**flhF, Flagellar biosynthesis protein FlhF, Bacillus subtilis**

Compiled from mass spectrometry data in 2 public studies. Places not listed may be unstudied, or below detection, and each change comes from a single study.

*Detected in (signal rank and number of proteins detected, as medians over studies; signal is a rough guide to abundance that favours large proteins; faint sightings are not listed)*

• cultured cells | no. 990 of 1600 (1 study)
• pellicle biofilm | no. 1500 of 2500 (1 study)

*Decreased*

• 20 h vs 8 h of biofilm growth, in pellicle biofilm of Bacillus subtilis NCIB 3610: 6-fold (n=3)
• 32 h vs 8 h of biofilm growth, in pellicle biofilm of Bacillus subtilis NCIB 3610: 9-fold (n=3)